# Serum lipids of male C57BL/6 mice on a chow diet

Serum was collected by cardiac puncture from male C57BL/6 mice after 9 months on standard chow with plain drinking water. Lipids were extracted with methanol/MTBE and measured by untargeted reversed-phase LC-MS in positive ion mode. The chow's fat comes from fish meal, vegetable oils and canola oil.

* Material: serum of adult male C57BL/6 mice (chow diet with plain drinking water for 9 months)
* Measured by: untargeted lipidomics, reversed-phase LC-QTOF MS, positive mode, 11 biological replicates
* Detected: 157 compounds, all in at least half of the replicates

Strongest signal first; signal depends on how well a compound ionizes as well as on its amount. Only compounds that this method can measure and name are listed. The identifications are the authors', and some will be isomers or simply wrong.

PC 18:0_18:2; PC 16:0_18:2; LPC 18:1; PC 16:0_20:3; PC 16:1_20:4; PC 18:0_20:4; TG 16:0_18:1_18:2; TG 16:0_18:1_18:1.
LPC 22:6; LPC 20:4; PC 18:2_18:2; PC 16:1_18:2; PC 18:0_22:6; TG 18:1_18:1_18:2; PC 16:1_22:6; TG 16:1_18:1_18:2.
TG 16:0_16:1_18:1; TG 18:1_18:1_18:1; TG 18:1_18:2_18:2; LPC 18:3; LPC 20:3; TG 18:2_18:2_18:2; LPC 20:5; PC 20:4_20:4.
PC 18:1_22:6; LPC 16:1; TG 16:0_18:2_18:3; TG 16:0_18:2_22:6; TG 16:1_16:1_18:1; TG 18:0_18:1_18:1; TG 18:1_18:2_18:3; SM 18:1;O2/16:0.
PC 16:0_22:6; TG 16:0_16:0_18:1; LPC 16:0; PC 17:0_18:2; PC 16:0_16:0; LPC 22:5; TG 16:0_18:1_22:5; TG 18:1_18:1_20:1.
TG 18:1_18:2_22:6; TG 16:1_16:1_18:2; TG 16:0_18:0_18:1; PC 16:0_16:1; TG 18:1_18:1_20:3; TG 14:0_16:1_18:1; PC 18:3_22:6; PC 16:1_16:1.
TG 18:1_18:1_22:6; PC 38:8; TG 16:1_18:2_22:6; TG 16:1_18:2_18:3; TG 18:0_18:0_18:1; TG 18:2_18:2_22:6; LPE 22:6; PC 15:0_18:1.
TG 14:0_16:0_18:1; TG 18:1_20:4_22:6; TG 18:1_20:1_18:2; TG 16:0_17:1_18:1; PC O-36:4; PC O-38:5; PC 15:0_22:6; PC 33:2.
TG 17:1_18:1_18:1; LPE 20:4; TG 18:1_22:6_22:6; TG 22:0_18:1_18:2; TG 15:0_18:1_18:2; PC 19:0_20:4; LPC 15:0; TG 16:0_18:1_19:1.
PC 17:0_20:4; LPE 18:2; TG 16:1_16:1_22:6; PC O-38:6; LPC 14:0; PC 16:0_18:3; TG 18:1_20:5_22:6; TG 18:0_18:1_22:6.
LPC 17:1; PC 37:3; TG 16:0_22:6_22:6; Sphinganine 17:0; TG 16:1_16:1_16:1; TG 16:0_16:0_18:0; TG 15:0_16:1_18:1; TG 16:1_17:1_18:2.
TG 18:1_22:1_18:2; PC 39:6; PC O-40:7; TG 17:1_18:1_18:2; PC 35:4; PE 38:6; TG 18:1_18:1_22:4; PC 42:7.
PE O-40:6; PC O-36:5; TG 18:0_18:1_20:4; TG 16:1_16:1_18:3; Sphingosine 17:1; LPC O-18:1; TG 14:0_16:1_18:2; TG 17:1_18:1_18:3.
PI 36:3; SM 36:1;O2; LPE 16:0; TG 15:1_18:1_18:2; TG 21:0_18:1_18:2; TG 17:0_18:0_18:1; Cer 18:1;O2/12:0; TG 18:1_20:1_20:3.
TG 24:0_18:1_18:1; TG 18:1_22:5_22:6; TG 16:0_17:1_22:6; TG 15:0_16:1_18:2; SM 17:2;O2/32:5; LPC 19:1; LPE 20:5; PC O-35:4.
TG 18:1_24:1_18:2; TG 18:1_20:1_22:6; PI 40:6; PI 38:4; TG 16:0_17:0_18:1; PC 20:3_22:5; PC O-33:1; TG 17:1_18:1_20:4.
PE 18:1_22:6; SM 36:2;O2; TG 18:2_22:6_22:6; TG 17:1_18:1_22:6; TG 14:0_16:1_16:1; PC 30:0; TG O-18:0_18:1_18:1; PE 36:3.
TG 23:0_18:1_18:2; PI 36:4; Cer 18:1;O2/24:1; PE 34:2; PC 31:0; Cer 18:1;O2/24:0; TG 15:0_16:0_18:1; PE O-18:2/18:2.
PI 38:5; CE 22:6; Cer 18:1;O2/22:0; DG 18:1_18:1; LPC 18:5; PC 41:7; TG 18:1_22:6_24:6; PC 19:0_19:0.
Cer 18:0;O2/24:1; SM 35:1;O2; PE 34:3; CE 20:5; Cer 18:1;O2/16:1.

Diacyl phosphatidylcholines with linoleate or arachidonate rank highest, together with LPC 18:1 and oleate- and linoleate-rich triacylglycerols. Species carrying 22:6 are common among both phosphatidylcholines and triacylglycerols. Ionization efficiency differs between lipid classes in positive mode, so ranks across classes are approximate.